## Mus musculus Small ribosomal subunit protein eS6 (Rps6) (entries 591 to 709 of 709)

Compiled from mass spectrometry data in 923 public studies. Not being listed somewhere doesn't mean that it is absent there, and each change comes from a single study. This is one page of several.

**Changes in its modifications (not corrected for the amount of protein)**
• S235 phosphorylation (P62754): mouse embryonic stem cells (E14TG2a) differentiated towards epiblast-like cells | 72 h of epiblast-like cell induction vs untreated | 6.5× higher (n=4)
• S235 phosphorylation (P62753): Erk1-knockout, Erk2-null mouse embryonic stem cells expressing analogue-sensitive Erk2 Q103A and inducible cRAF-ErT2 | 4OHT induction of cRAF-ErT2 (2 h) vs non-induced, both with DMSO | 3.1× higher (n=3)
• S235 phosphorylation (P62753): Erk1-knockout, Erk2-null mouse embryonic stem cells expressing analogue-sensitive Erk2 Q103A and inducible cRAF-ErT2 | 1-NM-PP1 vs DMSO pretreatment, both with 4OHT induction | 4.3× lower (n=3)
• S235 phosphorylation (P62754): hippocampus of adult male C57BL/6N mice | pilocarpine-induced status epilepticus vs mock treatment, both 4 h after, diazepam given to both | 2.7× higher (n=4)
• S235 phosphorylation (P62754): hippocampus of adult male C57BL/6N mice | pilocarpine-induced status epilepticus vs mock treatment, both 24 h after, diazepam given to both | 1.7× higher (n=4)
• S235 phosphorylation (P62754): mouse NIH3T3 cell clones stably expressing human Erk1 | BVD-523 vs no inhibitor, wild-type Erk1, day 3 | 5.5× lower (n=3)
• S235 phosphorylation (P62754): mouse NIH3T3 cell clones stably expressing human Erk1 | BVD-523 vs no inhibitor, Erk1 R84S, day 3 | 4.2× lower (n=3)
• S235 phosphorylation (P62754): mouse NMuMG mammary epithelial cells stably expressing the indicated construct | Fgfr2 lacking exon 18 overexpression vs GFP | 6.2× higher (n=4)
• S235 phosphorylation (P62754): mouse NMuMG mammary epithelial cells stably expressing the indicated construct | Fgfr2 lacking exon 18 vs full-length Fgfr2 | 7.2× higher (n=4)
• S235 phosphorylation (P62754): mouse NMuMG mammary epithelial cells stably expressing the indicated construct | Fgfr2 lacking exon 18 fused to Bicc1 vs full-length Fgfr2 fused to Bicc1 | 3.4× higher (n=3)
• S236 phosphorylation (P62754): 3T3-L1 adipocytes differentiated in culture from fibroblasts | insulin stimulation vs no insulin, both untreated | 43× higher (n=4)
• S236 phosphorylation (P62754): mouse 3T3-L1 adipocytes differentiated in culture | insulin (100 nM, 10 min) vs no insulin, in control cells | 39× higher (n=6)
• S236 phosphorylation (P62754): mouse 3T3-L1 adipocytes differentiated in culture | insulin (100 nM, 10 min) vs no insulin, in dexamethasone-treated cells | 16× higher (n=4)
• S236 phosphorylation (P62754): mouse 3T3-L1 adipocytes differentiated in culture | insulin (100 nM, 10 min) vs no insulin, in TNF-treated cells | 34× higher (n=4)
• S236 phosphorylation (P62754): mouse 3T3-L1 adipocytes differentiated in culture | insulin (100 nM, 10 min) vs no insulin, in MPQ-treated cells | 39× higher (n=4); this study has 4 more such comparisons
• S236 phosphorylation (P62754): mouse Ba/F3 pro-B cells expressing JAK2 | JAK2 V617F vs wild-type JAK2, both untreated | 8× higher (n=4)
• S236 phosphorylation (P62754): mouse Ba/F3 pro-B cells expressing JAK2 | EPO vs untreated, wild-type JAK2 | 5.9× higher (n=4)
• S236 phosphorylation (P62754): mouse Ba/F3 pro-B cells expressing JAK2 | ruxolitinib and EPO vs EPO alone, wild-type JAK2 | 6.2× lower (n=4)
• S236 phosphorylation (P62754): mouse Ba/F3 pro-B cells expressing JAK2 V617F | MEK inhibitor vs DMSO | 1.5× lower (n=4)
• S236 phosphorylation (P62754): mouse Ba/F3 pro-B cells expressing JAK2 V617F | Ybx1 shRNA knockdown vs non-targeting shRNA | 1.7× higher (n=4)
• S236 phosphorylation (P62754): ULK1/ULK2 double knockout mouse embryonic fibroblasts | HBSS starvation (1 h) vs fed DMEM, in ULK1-re-expressing cells | 9.3× lower (n=5)
• S236 phosphorylation (P62754): embryonic hearts of E13.5 mice | Dp1Tyb (three Dyrk1a copies) vs Dp1Tyb with Dyrk1a reduced to two copies | 1.6× lower (n=5)
• S236 phosphorylation (P62754): mouse embryonic stem cells (E14TG2a) differentiated towards epiblast-like cells | 30 min of epiblast-like cell induction vs untreated | 27× higher (n=4)
• S236 phosphorylation (P62754): mouse embryonic stem cells (E14TG2a) differentiated towards epiblast-like cells | 1 h of epiblast-like cell induction vs untreated | 48× higher (n=4)
• S236 phosphorylation (P62754): mouse embryonic stem cells (E14TG2a) differentiated towards epiblast-like cells | 6 h of epiblast-like cell induction vs untreated | 42× higher (n=4)
• S236 phosphorylation (P62754): mouse embryonic stem cells (E14TG2a) differentiated towards epiblast-like cells | 24 h of epiblast-like cell induction vs untreated | 29× higher (n=4)
• S236 phosphorylation (P62754): mouse embryonic stem cells (E14TG2a) differentiated towards epiblast-like cells | 72 h of epiblast-like cell induction vs untreated | 11× higher (n=4)
• S236 phosphorylation (P62753): Erk1-knockout, Erk2-null mouse embryonic stem cells expressing analogue-sensitive Erk2 Q103A and inducible cRAF-ErT2 | 4OHT induction of cRAF-ErT2 (2 h) vs non-induced, both with DMSO | 2.3× higher (n=3)
• S236 phosphorylation (P62753): Erk1-knockout, Erk2-null mouse embryonic stem cells expressing analogue-sensitive Erk2 Q103A and inducible cRAF-ErT2 | 1-NM-PP1 vs DMSO pretreatment, both with 4OHT induction | 3.1× lower (n=3)
• S236 phosphorylation (P62754): hippocampus of adult male C57BL/6N mice | pilocarpine-induced status epilepticus vs mock treatment, both 4 h after, diazepam given to both | 1.4× higher (n=4)
• S236 phosphorylation (P62754): hippocampus of adult male C57BL/6N mice | pilocarpine-induced status epilepticus vs mock treatment, both 24 h after, diazepam given to both | 1.3× higher (n=4)
• S236 phosphorylation (P62754): quiescent primary lung fibroblasts from mice, grown to confluence in culture | 32 °C vs 37 °C, both in 350 mOsm/l medium | 3.5× lower (n=2)
• S236 phosphorylation (P62754): mouse NIH3T3 cell clones stably expressing human Erk1 | day 3 vs day 1 after plating, Erk1 R84H | 2.5× lower (n=3)
• S236 phosphorylation (P62754): mouse NIH3T3 cell clones stably expressing human Erk1 | BVD-523 vs no inhibitor, Erk1 R84S, day 3 | 2.8× lower (n=3)
• S236 phosphorylation (P62754): mouse NMuMG mammary epithelial cells stably expressing the indicated construct | Fgfr2 lacking exon 18 overexpression vs GFP | 2.3× higher (n=4)
• S236 phosphorylation (P62754): mouse NMuMG mammary epithelial cells stably expressing the indicated construct | Fgfr2 lacking exon 18 vs full-length Fgfr2 | 2× higher (n=4)
• S236 phosphorylation (P62754): isolated pancreatic islets of mice | norepinephrine (30 min) vs untreated | 1.6× lower (n=3)
• S240 phosphorylation (P62754): 3T3-L1 adipocytes differentiated in culture from fibroblasts | BCNU and auranofin (2 h) vs untreated, both without insulin | 3× higher (n=4)
• S240 phosphorylation (P62754): 3T3-L1 adipocytes differentiated in culture from fibroblasts | insulin stimulation vs no insulin, both untreated | 25× higher (n=4)
• S240 phosphorylation (P62754): mouse 3T3-L1 adipocytes differentiated in culture | insulin (100 nM, 10 min) vs no insulin, in control cells | 43× higher (n=6)
• S240 phosphorylation (P62754): mouse 3T3-L1 adipocytes differentiated in culture | insulin (100 nM, 10 min) vs no insulin, in dexamethasone-treated cells | 16× higher (n=4)
• S240 phosphorylation (P62754): mouse 3T3-L1 adipocytes differentiated in culture | insulin (100 nM, 10 min) vs no insulin, in TNF-treated cells | 54× higher (n=4)
• S240 phosphorylation (P62754): mouse 3T3-L1 adipocytes differentiated in culture | insulin (100 nM, 10 min) vs no insulin, in MPQ-treated cells | 49× higher (n=4); this study has 4 more such comparisons
• S240 phosphorylation (P62754): mouse Ba/F3 pro-B cells expressing JAK2 | JAK2 V617F vs wild-type JAK2, both untreated | 8× higher (n=4)
• S240 phosphorylation (P62754): mouse Ba/F3 pro-B cells expressing JAK2 | EPO vs untreated, wild-type JAK2 | 5.9× higher (n=4)
• S240 phosphorylation (P62754): mouse Ba/F3 pro-B cells expressing JAK2 | ruxolitinib and EPO vs EPO alone, wild-type JAK2 | 6.1× lower (n=4)
• S240 phosphorylation (P62754): mouse Ba/F3 pro-B cells expressing JAK2 V617F | MEK inhibitor vs DMSO | 1.5× lower (n=4)
• S240 phosphorylation (P62754): mouse Ba/F3 pro-B cells expressing JAK2 V617F | Ybx1 shRNA knockdown vs non-targeting shRNA | 1.7× higher (n=4)
• S240 phosphorylation (P62754): ULK1/ULK2 double knockout mouse embryonic fibroblasts | HBSS starvation (1 h) vs fed DMEM, in ULK1-re-expressing cells | 3.1× lower (n=5)
• S240 phosphorylation (P62754): ULK1/ULK2 double knockout mouse embryonic fibroblasts | human ULK1 re-expression vs vector control, both starved in HBSS | 4× higher (n=5)
• S240 phosphorylation (P62754): embryonic hearts of E13.5 mice | Dp1Tyb (three Dyrk1a copies) vs Dp1Tyb with Dyrk1a reduced to two copies | 1.5× lower (n=5)
• S240 phosphorylation (P62754): mouse embryonic stem cells (E14TG2a) differentiated towards epiblast-like cells | 30 min of epiblast-like cell induction vs untreated | 27× higher (n=4)
• S240 phosphorylation (P62754): mouse embryonic stem cells (E14TG2a) differentiated towards epiblast-like cells | 1 h of epiblast-like cell induction vs untreated | 48× higher (n=4)
• S240 phosphorylation (P62754): mouse embryonic stem cells (E14TG2a) differentiated towards epiblast-like cells | 6 h of epiblast-like cell induction vs untreated | 42× higher (n=4)
• S240 phosphorylation (P62754): mouse embryonic stem cells (E14TG2a) differentiated towards epiblast-like cells | 24 h of epiblast-like cell induction vs untreated | 29× higher (n=4)
• S240 phosphorylation (P62754): mouse embryonic stem cells (E14TG2a) differentiated towards epiblast-like cells | 72 h of epiblast-like cell induction vs untreated | 11× higher (n=4)
• S240 phosphorylation (P62754): hippocampus of adult male C57BL/6N mice | pilocarpine-induced status epilepticus vs mock treatment, both 4 h after, diazepam given to both | 1.8× higher (n=4)
• S240 phosphorylation (P62754): hippocampus of adult male C57BL/6N mice | pilocarpine-induced status epilepticus vs mock treatment, both 24 h after, diazepam given to both | 1.3× higher (n=4)
• S240 phosphorylation (P62754): mouse NIH3T3 cell clones stably expressing human Erk1 | day 3 vs day 1 after plating, Erk1 R84H | 2.1× lower (n=3)
• S240 phosphorylation (P62754): mouse NIH3T3 cell clones stably expressing human Erk1 | BVD-523 vs no inhibitor, Erk1 R84S, day 3 | 3× lower (n=3)
• S240 phosphorylation (P62754): mouse NMuMG mammary epithelial cells stably expressing the indicated construct | Fgfr2 lacking exon 18 overexpression vs GFP | 3.2× higher (n=4)
• S240 phosphorylation (P62754): mouse NMuMG mammary epithelial cells stably expressing the indicated construct | Fgfr2 lacking exon 18 vs full-length Fgfr2 | 2.6× higher (n=4)
• S240 phosphorylation (P62754): mouse NMuMG mammary epithelial cells stably expressing the indicated construct | Fgfr2 lacking exon 18 fused to Bicc1 vs full-length Fgfr2 fused to Bicc1 | 1.7× higher (n=3)
• S240 phosphorylation (P62754): isolated pancreatic islets of mice | norepinephrine (30 min) vs untreated | 1.6× lower (n=3)
• S242 phosphorylation (P62754): 3T3-L1 adipocytes differentiated in culture from fibroblasts | insulin stimulation vs no insulin, both untreated | quantified only in control insulin (n=4)
• S242 phosphorylation (P62754): mouse 3T3-L1 adipocytes differentiated in culture | insulin (100 nM, 10 min) vs no insulin, in chronic insulin-treated cells | 35× higher (n=4)
• S242 phosphorylation (P62754): mouse 3T3-L1 adipocytes differentiated in culture | insulin (100 nM, 10 min) vs no insulin, in MPQ-treated cells | 7.2× higher (n=4)
• S242 phosphorylation (P62754): mouse Ba/F3 pro-B cells expressing JAK2 | ruxolitinib and EPO vs EPO alone, wild-type JAK2 | 2.2× lower (n=4)
• S242 phosphorylation (P62753): Erk1-knockout, Erk2-null mouse embryonic stem cells expressing analogue-sensitive Erk2 Q103A and inducible cRAF-ErT2 | 1-NM-PP1 vs DMSO pretreatment, both with 4OHT induction | 2.2× lower (n=3)
• S242 phosphorylation (P62754): mouse NMuMG mammary epithelial cells stably expressing the indicated construct | Fgfr2 lacking exon 18 overexpression vs GFP | 1.7× higher (n=4)
• S242 phosphorylation (P62754): mouse NMuMG mammary epithelial cells stably expressing the indicated construct | Fgfr2 lacking exon 18 fused to Bicc1 vs full-length Fgfr2 fused to Bicc1 | 3× higher (n=3)
• S242 phosphorylation (P62754): isolated pancreatic islets of mice | norepinephrine (30 min) vs untreated | 1.5× lower (n=3)
• S244 phosphorylation (P62754): 3T3-L1 adipocytes differentiated in culture from fibroblasts | insulin stimulation vs no insulin, both untreated | 35× higher (n=4)
• S244 phosphorylation (P62754): mouse 3T3-L1 adipocytes differentiated in culture | insulin (100 nM, 10 min) vs no insulin, in dexamethasone-treated cells | 3.2× higher (n=4)
• S244 phosphorylation (P62754): mouse 3T3-L1 adipocytes differentiated in culture | chronic insulin vs untreated, both insulin-stimulated | 3.3× lower (n=4)
• S244 phosphorylation (P62754): mouse 3T3-L1 adipocytes differentiated in culture | TNF vs untreated, both insulin-stimulated | 1.9× lower (n=4)
• S244 phosphorylation (P62754): mouse 3T3-L1 adipocytes differentiated in culture | antimycin A vs untreated, both insulin-stimulated | 2× lower (n=4)
• S244 phosphorylation (P62754): mouse Ba/F3 pro-B cells expressing JAK2 V617F | Ybx1 shRNA knockdown vs non-targeting shRNA | 3.3× higher (n=4)
• S244 phosphorylation (P62754): ULK1/ULK2 double knockout mouse embryonic fibroblasts | HBSS starvation (1 h) vs fed DMEM, in ULK1-re-expressing cells | 9.3× lower (n=5)
• S244 phosphorylation (P62754): ULK1/ULK2 double knockout mouse embryonic fibroblasts | human ULK1 re-expression vs vector control, both starved in HBSS | 3× higher (n=5)
• S244 phosphorylation (P62754): mouse embryonic stem cells (E14TG2a) differentiated towards epiblast-like cells | 30 min of epiblast-like cell induction vs untreated | quantified only in 30 min (n=4)
• S244 phosphorylation (P62754): mouse embryonic stem cells (E14TG2a) differentiated towards epiblast-like cells | 6 h of epiblast-like cell induction vs untreated | quantified only in 6 h (n=4)
• S244 phosphorylation (P62753): Erk1-knockout, Erk2-null mouse embryonic stem cells expressing analogue-sensitive Erk2 Q103A and inducible cRAF-ErT2 | 1-NM-PP1 vs DMSO pretreatment, both with 4OHT induction | 2.4× lower (n=3)
• S244 phosphorylation (P62754): hippocampus of adult male C57BL/6N mice | pilocarpine-induced status epilepticus vs mock treatment, both 4 h after, diazepam given to both | 2× higher (n=4)
• S244 phosphorylation (P62754): hippocampus of adult male C57BL/6N mice | pilocarpine-induced status epilepticus vs mock treatment, both 24 h after, diazepam given to both | 1.5× higher (n=4)
• S244 phosphorylation (P62754): mouse NIH3T3 cell clones stably expressing human Erk1 | day 3 vs day 1 after plating, Erk1 R84H | 3.7× lower (n=3)
• S244 phosphorylation (P62754): mouse NIH3T3 cell clones stably expressing human Erk1 | BVD-523 vs no inhibitor, Erk1 R84S, day 3 | 7.2× lower (n=3)
• S244 phosphorylation (P62754): mouse NMuMG mammary epithelial cells stably expressing the indicated construct | Fgfr2 lacking exon 18 overexpression vs GFP | 6.4× higher (n=4)
• S244 phosphorylation (P62754): mouse NMuMG mammary epithelial cells stably expressing the indicated construct | Fgfr2 lacking exon 18 fused to Bicc1 vs full-length Fgfr2 fused to Bicc1 | 2.7× higher (n=3)
• S244 and/or S247 phosphorylation (P62754): mouse Ba/F3 pro-B cells expressing JAK2 | ruxolitinib and EPO vs EPO alone, wild-type JAK2 | 7.3× lower (n=4)
• S246 phosphorylation (P62754): ULK1/ULK2 double knockout mouse embryonic fibroblasts | HBSS starvation (1 h) vs fed DMEM, in ULK1-re-expressing cells | 6.7× lower (n=5)
• S246 phosphorylation (P62753): Erk1-knockout, Erk2-null mouse embryonic stem cells expressing analogue-sensitive Erk2 Q103A and inducible cRAF-ErT2 | 1-NM-PP1 vs DMSO pretreatment, both with 4OHT induction | 2× lower (n=3)
• S246 phosphorylation (P62754): hippocampus of adult male C57BL/6N mice | pilocarpine-induced status epilepticus vs mock treatment, both 4 h after, diazepam given to both | 2.2× higher (n=4)
• S246 phosphorylation (P62754): hippocampus of adult male C57BL/6N mice | pilocarpine-induced status epilepticus vs mock treatment, both 24 h after, diazepam given to both | 1.4× higher (n=4)
• S247 phosphorylation (P62754): mouse 3T3-L1 adipocytes differentiated in culture | insulin (100 nM, 10 min) vs no insulin, in chronic insulin-treated cells | 12× lower (n=4)
• S247 phosphorylation (P62754): mouse 3T3-L1 adipocytes differentiated in culture | insulin (100 nM, 10 min) vs no insulin, in dexamethasone-treated cells | 6.4× higher (n=4)
• S247 phosphorylation (P62754): mouse 3T3-L1 adipocytes differentiated in culture | insulin (100 nM, 10 min) vs no insulin, in MPQ-treated cells | 3.1× higher (n=4)
• S247 phosphorylation (P62754): mouse 3T3-L1 adipocytes differentiated in culture | chronic insulin vs untreated, both insulin-stimulated | 3.9× lower (n=4)
• S247 phosphorylation (P62754): mouse Ba/F3 pro-B cells expressing JAK2 V617F | Ybx1 shRNA knockdown vs non-targeting shRNA | 3.4× higher (n=4)
• S247 phosphorylation (P62754): ULK1/ULK2 double knockout mouse embryonic fibroblasts | HBSS starvation (1 h) vs fed DMEM, in ULK1-re-expressing cells | 10× lower (n=5)
• S247 phosphorylation (P62754): mouse embryonic stem cells (E14TG2a) differentiated towards epiblast-like cells | 6 h of epiblast-like cell induction vs untreated | quantified only in 6 h (n=4)
• S247 phosphorylation (P62754): hippocampus of adult male C57BL/6N mice | pilocarpine-induced status epilepticus vs mock treatment, both 4 h after, diazepam given to both | 2.2× higher (n=4)
• S247 phosphorylation (P62754): hippocampus of adult male C57BL/6N mice | pilocarpine-induced status epilepticus vs mock treatment, both 24 h after, diazepam given to both | 1.9× higher (n=4)
• S247 phosphorylation (P62754): mouse NIH3T3 cell clones stably expressing human Erk1 | BVD-523 vs no inhibitor, wild-type Erk1, day 3 | 5.7× lower (n=3)
• S247 phosphorylation (P62754): mouse NMuMG mammary epithelial cells stably expressing the indicated construct | Fgfr2 lacking exon 18 overexpression vs GFP | quantified only in Fgfr2-dE18 (n=4)
• S247 phosphorylation (P62754): mouse NMuMG mammary epithelial cells stably expressing the indicated construct | Fgfr2 lacking exon 18 vs full-length Fgfr2 | quantified only in Fgfr2-dE18 (n=4)
• S247 phosphorylation (P62754): mouse NMuMG mammary epithelial cells stably expressing the indicated construct | Fgfr2 lacking exon 18 fused to Bicc1 vs full-length Fgfr2 fused to Bicc1 | 4.1× higher (n=3)
• S6 phosphorylation (P62754): mouse embryonic stem cells grown in SILAC medium | etoposide (0.5 µM, 4 h) vs untreated | 2.4× lower (n=2)
• S82 phosphorylation (P62754): mouse Ba/F3 pro-B cells expressing JAK2 | JAK2 V617F vs wild-type JAK2, both untreated | 5.7× lower (n=4)
• T241 phosphorylation (P62754): mouse 3T3-L1 adipocytes differentiated in culture | insulin (100 nM, 10 min) vs no insulin, in control cells | 3.7× higher (n=6)
• T241 phosphorylation (P62754): mouse Ba/F3 pro-B cells expressing JAK2 V617F | Ybx1 shRNA knockdown vs non-targeting shRNA | 2.1× higher (n=4)
• T241 phosphorylation (P62754): ULK1/ULK2 double knockout mouse embryonic fibroblasts | HBSS starvation (1 h) vs fed DMEM, in ULK1-re-expressing cells | 6.8× lower (n=5)
• T241 phosphorylation (P62754): ULK1/ULK2 double knockout mouse embryonic fibroblasts | human ULK1 re-expression vs vector control, both starved in HBSS | 4× higher (n=5)
• T241 phosphorylation (P62754): embryonic hearts of E13.5 mice | Dp1Tyb (three Dyrk1a copies) vs Dp1Tyb with Dyrk1a reduced to two copies | 1.5× lower (n=5)
• T241 phosphorylation (P62753): Erk1-knockout, Erk2-null mouse embryonic stem cells expressing analogue-sensitive Erk2 Q103A and inducible cRAF-ErT2 | 1-NM-PP1 vs DMSO pretreatment, both with 4OHT induction | 2.4× lower (n=3)
• T241 phosphorylation (P62754): hippocampus of adult male C57BL/6N mice | pilocarpine-induced status epilepticus vs mock treatment, both 4 h after, diazepam given to both | 1.6× higher (n=4)
• T241 phosphorylation (P62754): hippocampus of adult male C57BL/6N mice | pilocarpine-induced status epilepticus vs mock treatment, both 24 h after, diazepam given to both | 1.4× higher (n=4)
• T241 phosphorylation (P62754): quiescent primary lung fibroblasts from mice, grown to confluence in culture | 32 °C vs 37 °C, both in 350 mOsm/l medium | 4.6× lower (n=2)
• T241 phosphorylation (P62754): isolated pancreatic islets of mice | norepinephrine (30 min) vs untreated | 1.5× lower (n=3)